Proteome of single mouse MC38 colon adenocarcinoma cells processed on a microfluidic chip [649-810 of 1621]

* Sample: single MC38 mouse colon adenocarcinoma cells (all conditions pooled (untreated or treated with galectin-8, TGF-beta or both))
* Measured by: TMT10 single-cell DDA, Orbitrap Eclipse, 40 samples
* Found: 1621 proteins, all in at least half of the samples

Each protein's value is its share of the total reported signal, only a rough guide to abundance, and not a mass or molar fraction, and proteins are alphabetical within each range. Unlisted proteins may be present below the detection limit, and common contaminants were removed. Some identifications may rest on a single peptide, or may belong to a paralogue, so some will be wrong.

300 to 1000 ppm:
{"Symbol": "Akr1b8", "Protein id": "P45377", "Description": "Aldose reductase-related protein 2"}
{"Symbol": "Dars1", "Protein id": "Q922B2", "Description": "Aspartate--tRNA ligase, cytoplasmic"}
{"Symbol": "Ddx6", "Protein id": "P54823", "Description": "Probable ATP-dependent RNA helicase DDX6"}
{"Symbol": "Dnttip2", "Protein id": "Q8R2M2", "Description": "Deoxynucleotidyltransferase terminal-interacting protein 2"}
{"Symbol": "Ebna1bp2", "Protein id": "Q9D903", "Description": "Probable rRNA-processing protein EBP2"}
{"Symbol": "Esf1", "Protein id": "Q3V1V3", "Description": "ESF1 homolog"}
{"Symbol": "Gfpt1", "Protein id": "P47856", "Description": "Glutamine--fructose-6-phosphate aminotransferase [isomerizing] 1"}
{"Symbol": "Hadh", "Protein id": "Q61425", "Description": "Hydroxyacyl-coenzyme A dehydrogenase, mitochondrial"}
{"Symbol": "Hadha", "Protein id": "Q8BMS1", "Description": "Trifunctional enzyme subunit alpha, mitochondrial"}
{"Symbol": "Prkcsh", "Protein id": "O08795", "Description": "Glucosidase 2 subunit beta"}
{"Symbol": "Rbm8a", "Protein id": "Q9CWZ3", "Description": "RNA-binding protein 8A"}
{"Symbol": "Trap1", "Protein id": "Q9CQN1", "Description": "Heat shock protein 75 kDa, mitochondrial"}
{"Symbol": "Tubb4b", "Protein id": "P68372", "Description": "Tubulin beta-4B chain"}
{"Symbol": "Txndc5", "Protein id": "Q91W90", "Description": "Thioredoxin domain-containing protein 5"}
{"Symbol": "Vat1", "Protein id": "Q62465", "Description": "Synaptic vesicle membrane protein VAT-1 homolog"}
{"Symbol": "Zc3h15", "Protein id": "Q3TIV5", "Description": "Zinc finger CCCH domain-containing protein 15"}

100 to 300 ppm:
{"Gene": "Aacs", "Accession": "Q9D2R0", "Protein name": "Acetoacetyl-CoA synthetase"}
{"Gene": "Acot7", "Accession": "Q91V12", "Protein name": "Cytosolic acyl coenzyme A thioester hydrolase"}
{"Gene": "Actr1a", "Accession": "P61164", "Protein name": "Alpha-centractin"}
{"Gene": "Actr2", "Accession": "P61161", "Protein name": "Actin-related protein 2"}
{"Gene": "Adi1", "Accession": "Q99JT9", "Protein name": "Acireductone dioxygenase"}
{"Gene": "Adk", "Accession": "P55264", "Protein name": "Adenosine kinase"}
{"Gene": "Afdn", "Accession": "Q9QZQ1", "Protein name": "Afadin"}
{"Gene": "Aifm1", "Accession": "Q9Z0X1", "Protein name": "Apoptosis-inducing factor 1, mitochondrial"}
{"Gene": "Aimp2", "Accession": "Q8R010", "Protein name": "Aminoacyl tRNA synthase complex-interacting multifunctional protein 2"}
{"Gene": "Akr1a1", "Accession": "Q9JII6", "Protein name": "Aldo-keto reductase family 1 member A1"}
{"Gene": "Alyref", "Accession": "O08583", "Protein name": "THO complex subunit 4"}
{"Gene": "Anln", "Accession": "Q8K298", "Protein name": "Anillin"}
{"Gene": "Anxa7", "Accession": "Q07076", "Protein name": "Annexin A7"}
{"Gene": "Ap1b1", "Accession": "O35643", "Protein name": "AP-1 complex subunit beta-1"}
{"Gene": "Api5", "Accession": "O35841", "Protein name": "Apoptosis inhibitor 5"}
{"Gene": "Arpc2", "Accession": "Q9CVB6", "Protein name": "Actin-related protein 2/3 complex subunit 2"}
{"Gene": "Arpc4", "Accession": "P59999", "Protein name": "Actin-related protein 2/3 complex subunit 4"}
{"Gene": "Ate1", "Accession": "Q9Z2A5", "Protein name": "Arginyl-tRNA--protein transferase 1"}
{"Gene": "Atp5f1c", "Accession": "Q91VR2", "Protein name": "ATP synthase F(1) complex subunit gamma, mitochondrial"}
{"Gene": "Atp5po", "Accession": "Q9DB20", "Protein name": "ATP synthase peripheral stalk subunit OSCP, mitochondrial"}
{"Gene": "Bag3", "Accession": "Q9JLV1", "Protein name": "BAG family molecular chaperone regulator 3"}
{"Gene": "Birc6", "Accession": "O88738", "Protein name": "Dual E2 ubiquitin-conjugating enzyme/E3 ubiquitin-protein ligase BIRC6"}
{"Gene": "Brd4", "Accession": "Q9ESU6", "Protein name": "Bromodomain-containing protein 4"}
{"Gene": "Bst2", "Accession": "Q8R2Q8", "Protein name": "Bone marrow stromal antigen 2"}
{"Gene": "Cast", "Accession": "P51125", "Protein name": "Calpastatin"}
{"Gene": "Cav1", "Accession": "P49817", "Protein name": "Caveolin-1"}
{"Gene": "Cavin1", "Accession": "O54724", "Protein name": "Caveolae-associated protein 1"}
{"Gene": "Cd2ap", "Accession": "Q9JLQ0", "Protein name": "CD2-associated protein"}
{"Gene": "Cd44", "Accession": "P15379", "Protein name": "CD44 antigen"}
{"Gene": "Cdc5l", "Accession": "Q6A068", "Protein name": "Cell division cycle 5-like protein"}
{"Gene": "Cmpk1", "Accession": "Q9DBP5", "Protein name": "UMP-CMP kinase"}
{"Gene": "Cnot1", "Accession": "Q6ZQ08", "Protein name": "CCR4-NOT transcription complex subunit 1"}
{"Gene": "Cops5", "Accession": "O35864", "Protein name": "COP9 signalosome complex subunit 5"}
{"Gene": "Cox4i1", "Accession": "P19783", "Protein name": "Cytochrome c oxidase subunit 4 isoform 1, mitochondrial"}
{"Gene": "Cpsf6", "Accession": "Q6NVF9", "Protein name": "Cleavage and polyadenylation specificity factor subunit 6"}
{"Gene": "Cs", "Accession": "Q9CZU6", "Protein name": "Citrate synthase, mitochondrial"}
{"Gene": "Cstf2", "Accession": "Q8BIQ5", "Protein name": "Cleavage stimulation factor subunit 2"}
{"Gene": "Dap", "Accession": "Q91XC8", "Protein name": "Death-associated protein 1"}
{"Gene": "Dhx29", "Accession": "Q6PGC1", "Protein name": "ATP-dependent RNA helicase DHX29"}
{"Gene": "Dis3", "Accession": "Q9CSH3", "Protein name": "Exosome complex exonuclease RRP44"}
{"Gene": "Dlat", "Accession": "Q8BMF4", "Protein name": "Dihydrolipoyllysine-residue acetyltransferase component of pyruvate dehydrogenase complex, mitochondrial"}
{"Gene": "Dlgap5", "Accession": "Q8K4R9", "Protein name": "Disks large-associated protein 5"}
{"Gene": "Dlst", "Accession": "Q9D2G2", "Protein name": "Dihydrolipoyllysine-residue succinyltransferase component of 2-oxoglutarate dehydrogenase complex, mitochondrial"}
{"Gene": "Dnajc2", "Accession": "P54103", "Protein name": "DnaJ homolog subfamily C member 2"}
{"Gene": "Dsp", "Accession": "E9Q557", "Protein name": "Desmoplakin"}
{"Gene": "Dynll2", "Accession": "Q9D0M5", "Protein name": "Dynein light chain 2, cytoplasmic"}
{"Gene": "Dynlrb1", "Accession": "P62627", "Protein name": "Dynein light chain roadblock-type 1"}
{"Gene": "Eftud2", "Accession": "O08810", "Protein name": "116 kDa U5 small nuclear ribonucleoprotein component"}
{"Gene": "Eif2a", "Accession": "Q8BJW6", "Protein name": "Eukaryotic translation initiation factor 2A"}
{"Gene": "Eif3h", "Accession": "Q91WK2", "Protein name": "Eukaryotic translation initiation factor 3 subunit H"}
{"Gene": "Eif3l", "Accession": "Q8QZY1", "Protein name": "Eukaryotic translation initiation factor 3 subunit L"}
{"Gene": "Eif4a3", "Accession": "Q91VC3", "Protein name": "Eukaryotic initiation factor 4A-III"}
{"Gene": "Eif4e", "Accession": "P63073", "Protein name": "Eukaryotic translation initiation factor 4E"}
{"Gene": "Eloc", "Accession": "P83940", "Protein name": "Elongin-C"}
{"Gene": "Erp29", "Accession": "P57759", "Protein name": "Endoplasmic reticulum resident protein 29"}
{"Gene": "Fabp5", "Accession": "Q05816", "Protein name": "Fatty acid-binding protein 5"}
{"Gene": "Farsa", "Accession": "Q8C0C7", "Protein name": "Phenylalanine--tRNA ligase alpha subunit"}
{"Gene": "Fbl", "Accession": "P35550", "Protein name": "rRNA 2'-O-methyltransferase fibrillarin"}
{"Gene": "Fth1", "Accession": "P09528", "Protein name": "Ferritin heavy chain"}
{"Gene": "Fv4", "Accession": "P11370", "Protein name": "Retrovirus-related Env polyprotein from Fv-4 locus"}
{"Gene": "Gfm1", "Accession": "Q8K0D5", "Protein name": "Elongation factor G, mitochondrial"}
{"Gene": "Gmps", "Accession": "Q3THK7", "Protein name": "GMP synthase [glutamine-hydrolyzing]"}
{"Gene": "Gsn", "Accession": "P13020", "Protein name": "Gelsolin"}
{"Gene": "Gtf2f2", "Accession": "Q8R0A0", "Protein name": "General transcription factor IIF subunit 2"}
{"Gene": "Hgs", "Accession": "Q99LI8", "Protein name": "Hepatocyte growth factor-regulated tyrosine kinase substrate"}
{"Gene": "Hnrnpa1", "Accession": "P49312", "Protein name": "Heterogeneous nuclear ribonucleoprotein A1"}
{"Gene": "Hnrnpul2", "Accession": "Q00PI9", "Protein name": "Heterogeneous nuclear ribonucleoprotein U-like protein 2"}
{"Gene": "Hsd17b12", "Accession": "O70503", "Protein name": "Very-long-chain 3-oxoacyl-CoA reductase"}
{"Gene": "Huwe1", "Accession": "Q7TMY8", "Protein name": "E3 ubiquitin-protein ligase HUWE1"}
{"Gene": "Ifi211", "Accession": "P0DOV1", "Protein name": "Interferon-activable protein 211"}
{"Gene": "Ilf3", "Accession": "Q9Z1X4", "Protein name": "Interleukin enhancer-binding factor 3"}
{"Gene": "Itpa", "Accession": "Q9D892", "Protein name": "Inosine triphosphate pyrophosphatase"}
{"Gene": "Letm1", "Accession": "Q9Z2I0", "Protein name": "Mitochondrial proton/calcium exchanger protein"}
{"Gene": "Lgals8", "Accession": "Q9JL15", "Protein name": "Galectin-8"}
{"Gene": "Lsg1", "Accession": "Q3UM18", "Protein name": "Large subunit GTPase 1 homolog"}
{"Gene": "Magoh", "Accession": "P61327", "Protein name": "Protein mago nashi homolog"}
{"Gene": "Me1", "Accession": "P06801", "Protein name": "NADP-dependent malic enzyme"}
{"Gene": "Mri1", "Accession": "Q9CQT1", "Protein name": "Methylthioribose-1-phosphate isomerase"}
{"Gene": "Msh6", "Accession": "P54276", "Protein name": "DNA mismatch repair protein Msh6"}
{"Gene": "Nars1", "Accession": "Q8BP47", "Protein name": "Asparagine--tRNA ligase, cytoplasmic"}
{"Gene": "Nifk", "Accession": "Q91VE6", "Protein name": "MKI67 FHA domain-interacting nucleolar phosphoprotein"}
{"Gene": "Npepps", "Accession": "Q11011", "Protein name": "Puromycin-sensitive aminopeptidase"}
{"Gene": "Nucks1", "Accession": "Q80XU3", "Protein name": "Nuclear ubiquitous casein and cyclin-dependent kinase substrate 1"}
{"Gene": "Nudcd2", "Accession": "Q9CQ48", "Protein name": "NudC domain-containing protein 2"}
{"Gene": "Numa1", "Accession": "E9Q7G0", "Protein name": "Nuclear mitotic apparatus protein 1"}
{"Gene": "Nup133", "Accession": "Q8R0G9", "Protein name": "Nuclear pore complex protein Nup133"}
{"Gene": "Nup155", "Accession": "Q99P88", "Protein name": "Nuclear pore complex protein Nup155"}
{"Gene": "Ogfr", "Accession": "Q99PG2", "Protein name": "Opioid growth factor receptor"}
{"Gene": "Oxct1", "Accession": "Q9D0K2", "Protein name": "Succinyl-CoA:3-ketoacid coenzyme A transferase 1, mitochondrial"}
{"Gene": "Pabpn1", "Accession": "Q8CCS6", "Protein name": "Polyadenylate-binding protein 2"}
{"Gene": "Pacsin2", "Accession": "Q9WVE8", "Protein name": "Protein kinase C and casein kinase substrate in neurons protein 2"}
{"Gene": "Pbk", "Accession": "Q9JJ78", "Protein name": "Lymphokine-activated killer T-cell-originated protein kinase"}
{"Gene": "Pds5b", "Accession": "Q4VA53", "Protein name": "Sister chromatid cohesion protein PDS5 homolog B"}
{"Gene": "Pfdn1", "Accession": "Q9CWM4", "Protein name": "Prefoldin subunit 1"}
{"Gene": "Pfdn2", "Accession": "O70591", "Protein name": "Prefoldin subunit 2"}
{"Gene": "Plaa", "Accession": "P27612", "Protein name": "Phospholipase A-2-activating protein"}
{"Gene": "Plcg2", "Accession": "Q8CIH5", "Protein name": "1-phosphatidylinositol 4,5-bisphosphate phosphodiesterase gamma-2"}
{"Gene": "Poldip3", "Accession": "Q8BG81", "Protein name": "Polymerase delta-interacting protein 3"}
{"Gene": "Por", "Accession": "P37040", "Protein name": "NADPH--cytochrome P450 reductase"}
{"Gene": "Ppat", "Accession": "Q8CIH9", "Protein name": "Amidophosphoribosyltransferase"}
{"Gene": "Prdx3", "Accession": "P20108", "Protein name": "Thioredoxin-dependent peroxide reductase, mitochondrial"}
{"Gene": "Prdx5", "Accession": "P99029", "Protein name": "Peroxiredoxin-5, mitochondrial"}
{"Gene": "Prkaa1", "Accession": "Q5EG47", "Protein name": "5'-AMP-activated protein kinase catalytic subunit alpha-1"}
{"Gene": "Psmd10", "Accession": "Q9Z2X2", "Protein name": "26S proteasome non-ATPase regulatory subunit 10"}
{"Gene": "Psmd8", "Accession": "Q9CX56", "Protein name": "26S proteasome non-ATPase regulatory subunit 8"}
{"Gene": "Ptms", "Accession": "Q9D0J8", "Protein name": "Parathymosin"}
{"Gene": "Rab14", "Accession": "Q91V41", "Protein name": "Ras-related protein Rab-14"}
{"Gene": "Rbm39", "Accession": "Q8VH51", "Protein name": "RNA-binding protein 39"}
{"Gene": "Rnh1", "Accession": "Q91VI7", "Protein name": "Ribonuclease inhibitor"}
{"Gene": "Rpl15", "Accession": "Q9CZM2", "Protein name": "Large ribosomal subunit protein eL15"}
{"Gene": "Rpl22l1", "Accession": "Q9D7S7", "Protein name": "Ribosomal protein eL22-like 1"}
{"Gene": "Rpl30", "Accession": "P62889", "Protein name": "Large ribosomal subunit protein eL30"}
{"Gene": "Rpl32", "Accession": "P62911", "Protein name": "Large ribosomal subunit protein eL32"}
{"Gene": "Rpl35", "Accession": "Q6ZWV7", "Protein name": "Large ribosomal subunit protein uL29"}
{"Gene": "Rsu1", "Accession": "Q01730", "Protein name": "Ras suppressor protein 1"}
{"Gene": "Rtn4", "Accession": "Q99P72", "Protein name": "Reticulon-4"}
{"Gene": "S100a4", "Accession": "P07091", "Protein name": "Protein S100-A4"}
{"Gene": "Sae1", "Accession": "Q9R1T2", "Protein name": "SUMO-activating enzyme subunit 1"}
{"Gene": "Sdha", "Accession": "Q8K2B3", "Protein name": "Succinate dehydrogenase [ubiquinone] flavoprotein subunit, mitochondrial"}
{"Gene": "Sf1", "Accession": "Q64213", "Protein name": "Splicing factor 1"}
{"Gene": "Slc16a3", "Accession": "P57787", "Protein name": "Monocarboxylate transporter 4"}
{"Gene": "Smc1a", "Accession": "Q9CU62", "Protein name": "Structural maintenance of chromosomes protein 1A"}
{"Gene": "Smc3", "Accession": "Q9CW03", "Protein name": "Structural maintenance of chromosomes protein 3"}
{"Gene": "Smc4", "Accession": "Q8CG47", "Protein name": "Structural maintenance of chromosomes protein 4"}
{"Gene": "Sqstm1", "Accession": "Q64337", "Protein name": "Sequestosome-1"}
{"Gene": "Suclg1", "Accession": "Q9WUM5", "Protein name": "Succinate--CoA ligase [ADP/GDP-forming] subunit alpha, mitochondrial"}
{"Gene": "Sumo2", "Accession": "P61957", "Protein name": "Small ubiquitin-related modifier 2"}
{"Gene": "Surf6", "Accession": "P70279", "Protein name": "Surfeit locus protein 6"}
{"Gene": "Tbcb", "Accession": "Q9D1E6", "Protein name": "Tubulin-folding cofactor B"}
{"Gene": "Tnks1bp1", "Accession": "P58871", "Protein name": "182 kDa tankyrase-1-binding protein"}
{"Gene": "Tnpo1", "Accession": "Q8BFY9", "Protein name": "Transportin-1"}
{"Gene": "Tomm34", "Accession": "Q9CYG7", "Protein name": "Mitochondrial import receptor subunit TOM34"}
{"Gene": "Tpd52l2", "Accession": "Q9CYZ2", "Protein name": "Tumor protein D54"}
{"Gene": "Twf1", "Accession": "Q91YR1", "Protein name": "Twinfilin-1"}
{"Gene": "Txlna", "Accession": "Q6PAM1", "Protein name": "Alpha-taxilin"}
{"Gene": "Txndc17", "Accession": "Q9CQM5", "Protein name": "Thioredoxin domain-containing protein 17"}
{"Gene": "Ubap2", "Accession": "Q91VX2", "Protein name": "Ubiquitin-associated protein 2"}
{"Gene": "Ubqln2", "Accession": "Q9QZM0", "Protein name": "Ubiquilin-2"}
{"Gene": "Ufm1", "Accession": "P61961", "Protein name": "Ubiquitin-fold modifier 1"}
{"Gene": "Uqcrc2", "Accession": "Q9DB77", "Protein name": "Cytochrome b-c1 complex subunit 2, mitochondrial"}
{"Gene": "Vapb", "Accession": "Q9QY76", "Protein name": "Vesicle-associated membrane protein-associated protein B"}
{"Gene": "Vbp1", "Accession": "P61759", "Protein name": "Prefoldin subunit 3"}
{"Gene": "Vps4b", "Accession": "P46467", "Protein name": "Vacuolar protein sorting-associated protein 4B"}
{"Gene": "Wdhd1", "Accession": "P59328", "Protein name": "WD repeat and HMG-box DNA-binding protein 1"}
{"Gene": "Wdr12", "Accession": "Q9JJA4", "Protein name": "Ribosome biogenesis protein WDR12"}
{"Gene": "Znf207", "Accession": "Q9JMD0", "Protein name": "BUB3-interacting and GLEBS motif-containing protein ZNF207"}